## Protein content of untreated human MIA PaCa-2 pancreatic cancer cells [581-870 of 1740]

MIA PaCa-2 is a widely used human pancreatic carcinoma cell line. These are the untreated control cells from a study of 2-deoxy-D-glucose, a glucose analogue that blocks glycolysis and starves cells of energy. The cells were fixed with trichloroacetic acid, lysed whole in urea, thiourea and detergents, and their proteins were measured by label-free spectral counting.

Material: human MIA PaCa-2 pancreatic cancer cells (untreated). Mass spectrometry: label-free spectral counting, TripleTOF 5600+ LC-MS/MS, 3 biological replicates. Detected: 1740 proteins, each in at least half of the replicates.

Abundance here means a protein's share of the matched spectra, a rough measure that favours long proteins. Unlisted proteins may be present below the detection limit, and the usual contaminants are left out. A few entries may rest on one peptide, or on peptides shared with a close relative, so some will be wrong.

{"Rank": 581, "Gene name": "SSBP1", "Amount (ppm)": 320, "Found in": "3/3"}
{"Rank": 582, "Gene name": "DDT", "Amount (ppm)": 320, "Found in": "3/3"}
{"Rank": 583, "Gene name": "NUDT5", "Amount (ppm)": 320, "Found in": "3/3"}
{"Rank": 584, "Gene name": "STAT1", "Amount (ppm)": 320, "Found in": "3/3"}
{"Rank": 585, "Gene name": "SNRPB", "Amount (ppm)": 320, "Found in": "3/3"}
{"Rank": 586, "Gene name": "DLST", "Amount (ppm)": 320, "Found in": "3/3"}
{"Rank": 587, "Gene name": "CORO1B", "Amount (ppm)": 320, "Found in": "3/3"}
{"Rank": 588, "Gene name": "ADI1", "Amount (ppm)": 310, "Found in": "3/3"}
{"Rank": 589, "Gene name": "CYB5B", "Amount (ppm)": 310, "Found in": "3/3"}
{"Rank": 590, "Gene name": "SRSF7", "Amount (ppm)": 310, "Found in": "3/3"}
{"Rank": 591, "Gene name": "VASP", "Amount (ppm)": 310, "Found in": "3/3"}
{"Rank": 592, "Gene name": "PAFAH1B2", "Amount (ppm)": 310, "Found in": "3/3"}
{"Rank": 593, "Gene name": "EIF3B", "Amount (ppm)": 310, "Found in": "3/3"}
{"Rank": 594, "Gene name": "ALDH1B1", "Amount (ppm)": 310, "Found in": "3/3"}
{"Rank": 595, "Gene name": "RCC1", "Amount (ppm)": 310, "Found in": "3/3"}
{"Rank": 596, "Gene name": "FSCN1", "Amount (ppm)": 310, "Found in": "3/3"}
{"Rank": 597, "Gene name": "CDC37", "Amount (ppm)": 310, "Found in": "3/3"}
{"Rank": 598, "Gene name": "RHOA", "Amount (ppm)": 310, "Found in": "3/3"}
{"Rank": 599, "Gene name": "NSUN2", "Amount (ppm)": 300, "Found in": "3/3"}
{"Rank": 600, "Gene name": "CDK1", "Amount (ppm)": 300, "Found in": "3/3"}
{"Rank": 601, "Gene name": "PSMD4", "Amount (ppm)": 300, "Found in": "3/3"}
{"Rank": 602, "Gene name": "GFAP", "Amount (ppm)": 300, "Found in": "3/3"}
{"Rank": 603, "Gene name": "SLC25A3", "Amount (ppm)": 300, "Found in": "3/3"}
{"Rank": 604, "Gene name": "RBM39", "Amount (ppm)": 300, "Found in": "3/3"}
{"Rank": 605, "Gene name": "ANXA4", "Amount (ppm)": 300, "Found in": "3/3"}
{"Rank": 606, "Gene name": "ATP2A2", "Amount (ppm)": 300, "Found in": "3/3"}
{"Rank": 607, "Gene name": "PRPS1L1", "Amount (ppm)": 300, "Found in": "3/3"}
{"Rank": 608, "Gene name": "ST13P5", "Amount (ppm)": 300, "Found in": "3/3"}
{"Rank": 609, "Gene name": "TRIM25", "Amount (ppm)": 300, "Found in": "3/3"}
{"Rank": 610, "Gene name": "HSPA4L", "Amount (ppm)": 300, "Found in": "3/3"}
{"Rank": 611, "Gene name": "ACTR1A", "Amount (ppm)": 300, "Found in": "3/3"}
{"Rank": 612, "Gene name": "KIF5B", "Amount (ppm)": 300, "Found in": "3/3"}
{"Rank": 613, "Gene name": "SNRPE", "Amount (ppm)": 300, "Found in": "3/3"}
{"Rank": 614, "Gene name": "RAD23B", "Amount (ppm)": 300, "Found in": "2/3"}
{"Rank": 615, "Gene name": "OGDH", "Amount (ppm)": 300, "Found in": "3/3"}
{"Rank": 616, "Gene name": "MAPRE1", "Amount (ppm)": 300, "Found in": "3/3"}
{"Rank": 617, "Gene name": "COPB1", "Amount (ppm)": 290, "Found in": "3/3"}
{"Rank": 618, "Gene name": "RPS24", "Amount (ppm)": 290, "Found in": "3/3"}
{"Rank": 619, "Gene name": "ECH1", "Amount (ppm)": 290, "Found in": "3/3"}
{"Rank": 620, "Gene name": "RPS20", "Amount (ppm)": 290, "Found in": "3/3"}
{"Rank": 621, "Gene name": "UBE2N", "Amount (ppm)": 290, "Found in": "3/3"}
{"Rank": 622, "Gene name": "RPS21", "Amount (ppm)": 290, "Found in": "3/3"}
{"Rank": 623, "Gene name": "SARS1", "Amount (ppm)": 290, "Found in": "3/3"}
{"Rank": 624, "Gene name": "ABCE1", "Amount (ppm)": 290, "Found in": "3/3"}
{"Rank": 625, "Gene name": "PRPSAP2", "Amount (ppm)": 290, "Found in": "3/3"}
{"Rank": 626, "Gene name": "PSMB3", "Amount (ppm)": 290, "Found in": "3/3"}
{"Rank": 627, "Gene name": "RPL18A", "Amount (ppm)": 290, "Found in": "3/3"}
{"Rank": 628, "Gene name": "RAB11A", "Amount (ppm)": 290, "Found in": "3/3"}
{"Rank": 629, "Gene name": "RPL31", "Amount (ppm)": 290, "Found in": "3/3"}
{"Rank": 630, "Gene name": "NAMPT", "Amount (ppm)": 290, "Found in": "3/3"}
{"Rank": 631, "Gene name": "PSMB4", "Amount (ppm)": 280, "Found in": "3/3"}
{"Rank": 632, "Gene name": "PPM1G", "Amount (ppm)": 280, "Found in": "3/3"}
{"Rank": 633, "Gene name": "ANXA7", "Amount (ppm)": 280, "Found in": "3/3"}
{"Rank": 634, "Gene name": "MYL6B", "Amount (ppm)": 280, "Found in": "3/3"}
{"Rank": 635, "Gene name": "BLVRA", "Amount (ppm)": 280, "Found in": "3/3"}
{"Rank": 636, "Gene name": "DFFA", "Amount (ppm)": 280, "Found in": "3/3"}
{"Rank": 637, "Gene name": "SRP14", "Amount (ppm)": 280, "Found in": "3/3"}
{"Rank": 638, "Gene name": "PTPA", "Amount (ppm)": 280, "Found in": "3/3"}
{"Rank": 639, "Gene name": "MTCH2", "Amount (ppm)": 280, "Found in": "3/3"}
{"Rank": 640, "Gene name": "PABPC1L", "Amount (ppm)": 280, "Found in": "3/3"}
{"Rank": 641, "Gene name": "ADSS2", "Amount (ppm)": 280, "Found in": "3/3"}
{"Rank": 642, "Gene name": "ATP1A1", "Amount (ppm)": 280, "Found in": "3/3"}
{"Rank": 643, "Gene name": "HNRNPUL2", "Amount (ppm)": 280, "Found in": "3/3"}
{"Rank": 644, "Gene name": "RPL26L1", "Amount (ppm)": 280, "Found in": "3/3"}
{"Rank": 645, "Gene name": "ATP5F1C", "Amount (ppm)": 280, "Found in": "3/3"}
{"Rank": 646, "Gene name": "TXNL1", "Amount (ppm)": 280, "Found in": "3/3"}
{"Rank": 647, "Gene name": "PGLS", "Amount (ppm)": 280, "Found in": "3/3"}
{"Rank": 648, "Gene name": "SGTA", "Amount (ppm)": 280, "Found in": "3/3"}
{"Rank": 649, "Gene name": "IGF2BP2", "Amount (ppm)": 270, "Found in": "3/3"}
{"Rank": 650, "Gene name": "EIF3I", "Amount (ppm)": 270, "Found in": "3/3"}
{"Rank": 651, "Gene name": "ERP44", "Amount (ppm)": 270, "Found in": "3/3"}
{"Rank": 652, "Gene name": "LGALS3", "Amount (ppm)": 270, "Found in": "3/3"}
{"Rank": 653, "Gene name": "PTRF", "Amount (ppm)": 270, "Found in": "3/3"}
{"Rank": 654, "Gene name": "AIMP1", "Amount (ppm)": 270, "Found in": "3/3"}
{"Rank": 655, "Gene name": "LIMA1", "Amount (ppm)": 270, "Found in": "3/3"}
{"Rank": 656, "Gene name": "ACTR2", "Amount (ppm)": 270, "Found in": "3/3"}
{"Rank": 657, "Gene name": "RPL32", "Amount (ppm)": 270, "Found in": "3/3"}
{"Rank": 658, "Gene name": "MCCC2", "Amount (ppm)": 260, "Found in": "3/3"}
{"Rank": 659, "Gene name": "OTUB1", "Amount (ppm)": 260, "Found in": "3/3"}
{"Rank": 660, "Gene name": "NUMA1", "Amount (ppm)": 260, "Found in": "3/3"}
{"Rank": 661, "Gene name": "RHOC", "Amount (ppm)": 260, "Found in": "3/3"}
{"Rank": 662, "Gene name": "RTCB", "Amount (ppm)": 260, "Found in": "3/3"}
{"Rank": 663, "Gene name": "ATAD3A", "Amount (ppm)": 260, "Found in": "3/3"}
{"Rank": 664, "Gene name": "SNRPD3", "Amount (ppm)": 260, "Found in": "3/3"}
{"Rank": 665, "Gene name": "EDC4", "Amount (ppm)": 260, "Found in": "3/3"}
{"Rank": 666, "Gene name": "FLNC", "Amount (ppm)": 260, "Found in": "2/3"}
{"Rank": 667, "Gene name": "DDB1", "Amount (ppm)": 260, "Found in": "3/3"}
{"Rank": 668, "Gene name": "TTLL12", "Amount (ppm)": 260, "Found in": "3/3"}
{"Rank": 669, "Gene name": "TPD52L2", "Amount (ppm)": 260, "Found in": "3/3"}
{"Rank": 670, "Gene name": "RPS26", "Amount (ppm)": 260, "Found in": "3/3"}
{"Rank": 671, "Gene name": "HYOU1", "Amount (ppm)": 260, "Found in": "3/3"}
{"Rank": 672, "Gene name": "CRYZ", "Amount (ppm)": 260, "Found in": "3/3"}
{"Rank": 673, "Gene name": "DDOST", "Amount (ppm)": 260, "Found in": "3/3"}
{"Rank": 674, "Gene name": "CTPS1", "Amount (ppm)": 250, "Found in": "3/3"}
{"Rank": 675, "Gene name": "EIF4B", "Amount (ppm)": 250, "Found in": "3/3"}
{"Rank": 676, "Gene name": "UBQLN1", "Amount (ppm)": 250, "Found in": "3/3"}
{"Rank": 677, "Gene name": "CTTN", "Amount (ppm)": 250, "Found in": "3/3"}
{"Rank": 678, "Gene name": "CIRBP", "Amount (ppm)": 250, "Found in": "3/3"}
{"Rank": 679, "Gene name": "POR", "Amount (ppm)": 250, "Found in": "3/3"}
{"Rank": 680, "Gene name": "XPNPEP3", "Amount (ppm)": 250, "Found in": "3/3"}
{"Rank": 681, "Gene name": "GNAI2", "Amount (ppm)": 250, "Found in": "3/3"}
{"Rank": 682, "Gene name": "SNRPD2", "Amount (ppm)": 250, "Found in": "3/3"}
{"Rank": 683, "Gene name": "RPL10A", "Amount (ppm)": 250, "Found in": "3/3"}
{"Rank": 684, "Gene name": "RAC1", "Amount (ppm)": 240, "Found in": "3/3"}
{"Rank": 685, "Gene name": "FH", "Amount (ppm)": 240, "Found in": "3/3"}
{"Rank": 686, "Gene name": "RPL19", "Amount (ppm)": 240, "Found in": "3/3"}
{"Rank": 687, "Gene name": "CYC1", "Amount (ppm)": 240, "Found in": "3/3"}
{"Rank": 688, "Gene name": "TPT1", "Amount (ppm)": 240, "Found in": "3/3"}
{"Rank": 689, "Gene name": "SRSF2", "Amount (ppm)": 240, "Found in": "3/3"}
{"Rank": 690, "Gene name": "COMT", "Amount (ppm)": 240, "Found in": "3/3"}
{"Rank": 691, "Gene name": "HINT1", "Amount (ppm)": 240, "Found in": "3/3"}
{"Rank": 692, "Gene name": "SNRPA1", "Amount (ppm)": 240, "Found in": "3/3"}
{"Rank": 693, "Gene name": "STAG3", "Amount (ppm)": 240, "Found in": "2/3"}
{"Rank": 694, "Gene name": "ARF4", "Amount (ppm)": 240, "Found in": "2/3"}
{"Rank": 695, "Gene name": "RPL21", "Amount (ppm)": 240, "Found in": "3/3"}
{"Rank": 696, "Gene name": "YBX2", "Amount (ppm)": 240, "Found in": "2/3"}
{"Rank": 697, "Gene name": "RAB15", "Amount (ppm)": 230, "Found in": "3/3"}
{"Rank": 698, "Gene name": "RALY", "Amount (ppm)": 230, "Found in": "3/3"}
{"Rank": 699, "Gene name": "SF1", "Amount (ppm)": 230, "Found in": "3/3"}
{"Rank": 700, "Gene name": "SUB1", "Amount (ppm)": 230, "Found in": "3/3"}
{"Rank": 701, "Gene name": "SRSF4", "Amount (ppm)": 230, "Found in": "3/3"}
{"Rank": 702, "Gene name": "PXN", "Amount (ppm)": 230, "Found in": "3/3"}
{"Rank": 703, "Gene name": "RTN4", "Amount (ppm)": 230, "Found in": "3/3"}
{"Rank": 704, "Gene name": "DDX46", "Amount (ppm)": 230, "Found in": "3/3"}
{"Rank": 705, "Gene name": "RAB2B", "Amount (ppm)": 230, "Found in": "2/3"}
{"Rank": 706, "Gene name": "SNU13", "Amount (ppm)": 230, "Found in": "3/3"}
{"Rank": 707, "Gene name": "DDTL", "Amount (ppm)": 230, "Found in": "3/3"}
{"Rank": 708, "Gene name": "VAT1", "Amount (ppm)": 230, "Found in": "3/3"}
{"Rank": 709, "Gene name": "ARPC4", "Amount (ppm)": 220, "Found in": "3/3"}
{"Rank": 710, "Gene name": "CAPZA2", "Amount (ppm)": 220, "Found in": "3/3"}
{"Rank": 711, "Gene name": "VARS1", "Amount (ppm)": 220, "Found in": "3/3"}
{"Rank": 712, "Gene name": "CSTB", "Amount (ppm)": 220, "Found in": "2/3"}
{"Rank": 713, "Gene name": "CIAPIN1", "Amount (ppm)": 220, "Found in": "3/3"}
{"Rank": 714, "Gene name": "CAPG", "Amount (ppm)": 220, "Found in": "3/3"}
{"Rank": 715, "Gene name": "PGAM5", "Amount (ppm)": 220, "Found in": "3/3"}
{"Rank": 716, "Gene name": "RPL35", "Amount (ppm)": 220, "Found in": "3/3"}
{"Rank": 717, "Gene name": "SPAG9", "Amount (ppm)": 220, "Found in": "3/3"}
{"Rank": 718, "Gene name": "GLOD4", "Amount (ppm)": 220, "Found in": "3/3"}
{"Rank": 719, "Gene name": "YARS2", "Amount (ppm)": 220, "Found in": "3/3"}
{"Rank": 720, "Gene name": "GNB4", "Amount (ppm)": 220, "Found in": "3/3"}
{"Rank": 721, "Gene name": "PAK2", "Amount (ppm)": 220, "Found in": "3/3"}
{"Rank": 722, "Gene name": "EIF2AK2", "Amount (ppm)": 220, "Found in": "3/3"}
{"Rank": 723, "Gene name": "CTSB", "Amount (ppm)": 220, "Found in": "3/3"}
{"Rank": 724, "Gene name": "MYH11", "Amount (ppm)": 220, "Found in": "3/3"}
{"Rank": 725, "Gene name": "BANF1", "Amount (ppm)": 220, "Found in": "2/3"}
{"Rank": 726, "Gene name": "ST13P4", "Amount (ppm)": 210, "Found in": "3/3"}
{"Rank": 727, "Gene name": "RPL13A", "Amount (ppm)": 210, "Found in": "3/3"}
{"Rank": 728, "Gene name": "GNAI3", "Amount (ppm)": 210, "Found in": "3/3"}
{"Rank": 729, "Gene name": "TNPO1", "Amount (ppm)": 210, "Found in": "3/3"}
{"Rank": 730, "Gene name": "SEPTIN7", "Amount (ppm)": 210, "Found in": "3/3"}
{"Rank": 731, "Gene name": "RAP1A", "Amount (ppm)": 210, "Found in": "3/3"}
{"Rank": 732, "Gene name": "COX5A", "Amount (ppm)": 210, "Found in": "3/3"}
{"Rank": 733, "Gene name": "SEPTIN11", "Amount (ppm)": 210, "Found in": "3/3"}
{"Rank": 734, "Gene name": "PLS3", "Amount (ppm)": 210, "Found in": "3/3"}
{"Rank": 735, "Gene name": "HNRNPA0", "Amount (ppm)": 210, "Found in": "3/3"}
{"Rank": 736, "Gene name": "G6PD", "Amount (ppm)": 210, "Found in": "3/3"}
{"Rank": 737, "Gene name": "RPL36A", "Amount (ppm)": 210, "Found in": "3/3"}
{"Rank": 738, "Gene name": "SPTBN1", "Amount (ppm)": 210, "Found in": "3/3"}
{"Rank": 739, "Gene name": "COPB2", "Amount (ppm)": 210, "Found in": "3/3"}
{"Rank": 740, "Gene name": "TSN", "Amount (ppm)": 210, "Found in": "3/3"}
{"Rank": 741, "Gene name": "SFXN1", "Amount (ppm)": 210, "Found in": "3/3"}
{"Rank": 742, "Gene name": "ME2", "Amount (ppm)": 210, "Found in": "3/3"}
{"Rank": 743, "Gene name": "SRSF6", "Amount (ppm)": 200, "Found in": "3/3"}
{"Rank": 744, "Gene name": "ATP6V1A", "Amount (ppm)": 200, "Found in": "3/3"}
{"Rank": 745, "Gene name": "NOLC1", "Amount (ppm)": 200, "Found in": "3/3"}
{"Rank": 746, "Gene name": "LDHAL6A", "Amount (ppm)": 200, "Found in": "3/3"}
{"Rank": 747, "Gene name": "ARPC1B", "Amount (ppm)": 200, "Found in": "3/3"}
{"Rank": 748, "Gene name": "H2BC20P", "Amount (ppm)": 200, "Found in": "3/3"}
{"Rank": 749, "Gene name": "RPL29", "Amount (ppm)": 200, "Found in": "3/3"}
{"Rank": 750, "Gene name": "PAFAH1B3", "Amount (ppm)": 200, "Found in": "3/3"}
{"Rank": 751, "Gene name": "ACSL3", "Amount (ppm)": 200, "Found in": "3/3"}
{"Rank": 752, "Gene name": "EIF3G", "Amount (ppm)": 200, "Found in": "3/3"}
{"Rank": 753, "Gene name": "HADH", "Amount (ppm)": 200, "Found in": "3/3"}
{"Rank": 754, "Gene name": "LMAN1", "Amount (ppm)": 200, "Found in": "3/3"}
{"Rank": 755, "Gene name": "TBCB", "Amount (ppm)": 200, "Found in": "3/3"}
{"Rank": 756, "Gene name": "EIF3L", "Amount (ppm)": 200, "Found in": "3/3"}
{"Rank": 757, "Gene name": "THRAP3", "Amount (ppm)": 200, "Found in": "3/3"}
{"Rank": 758, "Gene name": "PSMD3", "Amount (ppm)": 200, "Found in": "3/3"}
{"Rank": 759, "Gene name": "STRBP", "Amount (ppm)": 200, "Found in": "2/3"}
{"Rank": 760, "Gene name": "GPRC5A", "Amount (ppm)": 200, "Found in": "3/3"}
{"Rank": 761, "Gene name": "DUT", "Amount (ppm)": 200, "Found in": "3/3"}
{"Rank": 762, "Gene name": "ANP32E", "Amount (ppm)": 200, "Found in": "3/3"}
{"Rank": 763, "Gene name": "RPS29", "Amount (ppm)": 200, "Found in": "3/3"}
{"Rank": 764, "Gene name": "CNDP2", "Amount (ppm)": 200, "Found in": "3/3"}
{"Rank": 765, "Gene name": "XPO5", "Amount (ppm)": 200, "Found in": "3/3"}
{"Rank": 766, "Gene name": "NIPSNAP1", "Amount (ppm)": 200, "Found in": "3/3"}
{"Rank": 767, "Gene name": "SHMT1", "Amount (ppm)": 200, "Found in": "3/3"}
{"Rank": 768, "Gene name": "IDH1", "Amount (ppm)": 190, "Found in": "3/3"}
{"Rank": 769, "Gene name": "ARPC2", "Amount (ppm)": 190, "Found in": "3/3"}
{"Rank": 770, "Gene name": "LONP1", "Amount (ppm)": 190, "Found in": "3/3"}
{"Rank": 771, "Gene name": "PDHB", "Amount (ppm)": 190, "Found in": "3/3"}
{"Rank": 772, "Gene name": "FDPS", "Amount (ppm)": 190, "Found in": "3/3"}
{"Rank": 773, "Gene name": "UPF1", "Amount (ppm)": 190, "Found in": "3/3"}
{"Rank": 774, "Gene name": "CAPRIN1", "Amount (ppm)": 190, "Found in": "3/3"}
{"Rank": 775, "Gene name": "MTPN", "Amount (ppm)": 190, "Found in": "2/3"}
{"Rank": 776, "Gene name": "SNRPN", "Amount (ppm)": 190, "Found in": "2/3"}
{"Rank": 777, "Gene name": "LINC00479", "Amount (ppm)": 190, "Found in": "3/3"}
{"Rank": 778, "Gene name": "PYCR2", "Amount (ppm)": 190, "Found in": "3/3"}
{"Rank": 779, "Gene name": "RPL36", "Amount (ppm)": 190, "Found in": "3/3"}
{"Rank": 780, "Gene name": "MAGOH", "Amount (ppm)": 190, "Found in": "3/3"}
{"Rank": 781, "Gene name": "AIMP2", "Amount (ppm)": 190, "Found in": "3/3"}
{"Rank": 782, "Gene name": "SERPINB8", "Amount (ppm)": 190, "Found in": "3/3"}
{"Rank": 783, "Gene name": "MAT2A", "Amount (ppm)": 190, "Found in": "3/3"}
{"Rank": 784, "Gene name": "UBQLN4", "Amount (ppm)": 190, "Found in": "3/3"}
{"Rank": 785, "Gene name": "DPP3", "Amount (ppm)": 190, "Found in": "3/3"}
{"Rank": 786, "Gene name": "CNBP", "Amount (ppm)": 190, "Found in": "3/3"}
{"Rank": 787, "Gene name": "SAE1", "Amount (ppm)": 190, "Found in": "3/3"}
{"Rank": 788, "Gene name": "UMPS", "Amount (ppm)": 190, "Found in": "3/3"}
{"Rank": 789, "Gene name": "S100A4", "Amount (ppm)": 190, "Found in": "3/3"}
{"Rank": 790, "Gene name": "GNPDA1", "Amount (ppm)": 190, "Found in": "3/3"}
{"Rank": 791, "Gene name": "ANP32CP", "Amount (ppm)": 190, "Found in": "3/3"}
{"Rank": 792, "Gene name": "CSNK2B", "Amount (ppm)": 190, "Found in": "3/3"}
{"Rank": 793, "Gene name": "LAMP1", "Amount (ppm)": 190, "Found in": "2/3"}
{"Rank": 794, "Gene name": "HSD17B12", "Amount (ppm)": 190, "Found in": "2/3"}
{"Rank": 795, "Gene name": "DLAT", "Amount (ppm)": 190, "Found in": "3/3"}
{"Rank": 796, "Gene name": "NUDT21", "Amount (ppm)": 190, "Found in": "3/3"}
{"Rank": 797, "Gene name": "FAM49B", "Amount (ppm)": 190, "Found in": "3/3"}
{"Rank": 798, "Gene name": "SRSF9", "Amount (ppm)": 190, "Found in": "3/3"}
{"Rank": 799, "Gene name": "NSF", "Amount (ppm)": 180, "Found in": "3/3"}
{"Rank": 800, "Gene name": "PSMD14", "Amount (ppm)": 180, "Found in": "3/3"}
{"Rank": 801, "Gene name": "ACO2", "Amount (ppm)": 180, "Found in": "3/3"}
{"Rank": 802, "Gene name": "DCTPP1", "Amount (ppm)": 180, "Found in": "3/3"}
{"Rank": 803, "Gene name": "SORD", "Amount (ppm)": 180, "Found in": "3/3"}
{"Rank": 804, "Gene name": "EMD", "Amount (ppm)": 180, "Found in": "3/3"}
{"Rank": 805, "Gene name": "CALU", "Amount (ppm)": 180, "Found in": "3/3"}
{"Rank": 806, "Gene name": "RPL38", "Amount (ppm)": 180, "Found in": "3/3"}
{"Rank": 807, "Gene name": "DDX6", "Amount (ppm)": 180, "Found in": "2/3"}
{"Rank": 808, "Gene name": "PMPCA", "Amount (ppm)": 180, "Found in": "3/3"}
{"Rank": 809, "Gene name": "ATP5MG", "Amount (ppm)": 180, "Found in": "2/3"}
{"Rank": 810, "Gene name": "PSAP", "Amount (ppm)": 180, "Found in": "2/3"}
{"Rank": 811, "Gene name": "COLGALT1", "Amount (ppm)": 180, "Found in": "3/3"}
{"Rank": 812, "Gene name": "ATAD3B", "Amount (ppm)": 180, "Found in": "3/3"}
{"Rank": 813, "Gene name": "NUP93", "Amount (ppm)": 180, "Found in": "3/3"}
{"Rank": 814, "Gene name": "VAPA", "Amount (ppm)": 180, "Found in": "3/3"}
{"Rank": 815, "Gene name": "ARPC3", "Amount (ppm)": 180, "Found in": "3/3"}
{"Rank": 816, "Gene name": "DDX21", "Amount (ppm)": 180, "Found in": "3/3"}
{"Rank": 817, "Gene name": "AK1", "Amount (ppm)": 170, "Found in": "3/3"}
{"Rank": 818, "Gene name": "CHORDC1", "Amount (ppm)": 170, "Found in": "3/3"}
{"Rank": 819, "Gene name": "NAP1L4", "Amount (ppm)": 170, "Found in": "3/3"}
{"Rank": 820, "Gene name": "NAPA", "Amount (ppm)": 170, "Found in": "3/3"}
{"Rank": 821, "Gene name": "RPA3", "Amount (ppm)": 170, "Found in": "3/3"}
{"Rank": 822, "Gene name": "RAB35", "Amount (ppm)": 170, "Found in": "3/3"}
{"Rank": 823, "Gene name": "CMPK1", "Amount (ppm)": 170, "Found in": "3/3"}
{"Rank": 824, "Gene name": "HK1", "Amount (ppm)": 170, "Found in": "3/3"}
{"Rank": 825, "Gene name": "ALDH2", "Amount (ppm)": 170, "Found in": "2/3"}
{"Rank": 826, "Gene name": "RPS28", "Amount (ppm)": 170, "Found in": "3/3"}
{"Rank": 827, "Gene name": "C14orf166", "Amount (ppm)": 170, "Found in": "2/3"}
{"Rank": 828, "Gene name": "DDX19A", "Amount (ppm)": 170, "Found in": "3/3"}
{"Rank": 829, "Gene name": "MRPL12", "Amount (ppm)": 170, "Found in": "3/3"}
{"Rank": 830, "Gene name": "PABPN1", "Amount (ppm)": 170, "Found in": "3/3"}
{"Rank": 831, "Gene name": "POLR1C", "Amount (ppm)": 170, "Found in": "3/3"}
{"Rank": 832, "Gene name": "ADAR", "Amount (ppm)": 160, "Found in": "3/3"}
{"Rank": 833, "Gene name": "EIF2S2", "Amount (ppm)": 160, "Found in": "3/3"}
{"Rank": 834, "Gene name": "RNPEP", "Amount (ppm)": 160, "Found in": "3/3"}
{"Rank": 835, "Gene name": "ESYT1", "Amount (ppm)": 160, "Found in": "3/3"}
{"Rank": 836, "Gene name": "SUMO2", "Amount (ppm)": 160, "Found in": "3/3"}
{"Rank": 837, "Gene name": "DDX47", "Amount (ppm)": 160, "Found in": "3/3"}
{"Rank": 838, "Gene name": "ASMTL", "Amount (ppm)": 160, "Found in": "3/3"}
{"Rank": 839, "Gene name": "TCOF1", "Amount (ppm)": 160, "Found in": "3/3"}
{"Rank": 840, "Gene name": "HLA-B", "Amount (ppm)": 160, "Found in": "3/3"}
{"Rank": 841, "Gene name": "RAP2B", "Amount (ppm)": 160, "Found in": "3/3"}
{"Rank": 842, "Gene name": "CYCS", "Amount (ppm)": 160, "Found in": "3/3"}
{"Rank": 843, "Gene name": "TRA2B", "Amount (ppm)": 160, "Found in": "2/3"}
{"Rank": 844, "Gene name": "EWSR1", "Amount (ppm)": 160, "Found in": "2/3"}
{"Rank": 845, "Gene name": "SRSF5", "Amount (ppm)": 160, "Found in": "3/3"}
{"Rank": 846, "Gene name": "HDAC1", "Amount (ppm)": 160, "Found in": "3/3"}
{"Rank": 847, "Gene name": "RAB11B", "Amount (ppm)": 160, "Found in": "2/3"}
{"Rank": 848, "Gene name": "COPZ1", "Amount (ppm)": 160, "Found in": "3/3"}
{"Rank": 849, "Gene name": "RPL23A", "Amount (ppm)": 160, "Found in": "3/3"}
{"Rank": 850, "Gene name": "BCAP31", "Amount (ppm)": 160, "Found in": "3/3"}
{"Rank": 851, "Gene name": "FAU", "Amount (ppm)": 160, "Found in": "3/3"}
{"Rank": 852, "Gene name": "UGP2", "Amount (ppm)": 160, "Found in": "3/3"}
{"Rank": 853, "Gene name": "PFN2", "Amount (ppm)": 160, "Found in": "3/3"}
{"Rank": 854, "Gene name": "RPS27L", "Amount (ppm)": 160, "Found in": "3/3"}
{"Rank": 855, "Gene name": "G3BP2", "Amount (ppm)": 160, "Found in": "3/3"}
{"Rank": 856, "Gene name": "ACP1", "Amount (ppm)": 160, "Found in": "3/3"}
{"Rank": 857, "Gene name": "NPM3", "Amount (ppm)": 160, "Found in": "3/3"}
{"Rank": 858, "Gene name": "UBE2D2", "Amount (ppm)": 160, "Found in": "2/3"}
{"Rank": 859, "Gene name": "UBAP2L", "Amount (ppm)": 160, "Found in": "2/3"}
{"Rank": 860, "Gene name": "USP7", "Amount (ppm)": 160, "Found in": "3/3"}
{"Rank": 861, "Gene name": "PDCD5", "Amount (ppm)": 150, "Found in": "2/3"}
{"Rank": 862, "Gene name": "PITRM1", "Amount (ppm)": 150, "Found in": "3/3"}
{"Rank": 863, "Gene name": "C21orf33", "Amount (ppm)": 150, "Found in": "3/3"}
{"Rank": 864, "Gene name": "PPIAL4D", "Amount (ppm)": 150, "Found in": "3/3"}
{"Rank": 865, "Gene name": "RPS4Y2", "Amount (ppm)": 150, "Found in": "3/3"}
{"Rank": 866, "Gene name": "IARS2", "Amount (ppm)": 150, "Found in": "3/3"}
{"Rank": 867, "Gene name": "EIF3E", "Amount (ppm)": 150, "Found in": "3/3"}
{"Rank": 868, "Gene name": "SH3GL1", "Amount (ppm)": 150, "Found in": "3/3"}
{"Rank": 869, "Gene name": "GSR", "Amount (ppm)": 150, "Found in": "3/3"}
{"Rank": 870, "Gene name": "PPA2", "Amount (ppm)": 150, "Found in": "3/3"}